## Arabidopsis thaliana NAT5 – Nucleobase-ascorbate transporter 5

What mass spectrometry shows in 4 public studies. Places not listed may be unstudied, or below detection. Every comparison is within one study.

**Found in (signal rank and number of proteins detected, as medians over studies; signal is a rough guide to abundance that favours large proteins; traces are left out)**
• seed | #1100 of 7800 (1 study)
• dry seed | #1800 of 2800 (1 study)

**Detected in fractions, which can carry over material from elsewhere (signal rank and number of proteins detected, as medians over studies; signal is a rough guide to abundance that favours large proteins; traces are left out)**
• seed, polysomes | #1000 of 5300 (1 study)
• seed, monosomes | #1400 of 6300 (1 study)

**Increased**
• Cvi-0 vs Col-0, imbibed seeds, monosomal fraction, in seeds of Arabidopsis thaliana accession Cvi-0 vs seeds of Arabidopsis thaliana accession Col-0: 13-fold (n=3)
• Cvi-0 vs Col-0, imbibed seeds, polysomal fraction, in seeds of Arabidopsis thaliana accession Cvi-0 vs seeds of Arabidopsis thaliana accession Col-0: 4.2-fold (n=3)

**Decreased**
• 10 mM KNO3 vs 1 mM KNO3, in Col-0 wild type, in roots of 11-day-old Arabidopsis thaliana seedlings: 3.1-fold (n=4)
• 10 mM KNO3 vs 1 mM KNO3, in anac mutant, in roots of 11-day-old Arabidopsis thaliana seedlings: 2.5-fold (n=3)
• imbibed (48 h) vs after-ripened seeds, monosomal fraction, in seeds of Arabidopsis thaliana accession Col-0: 7.7-fold (n=3)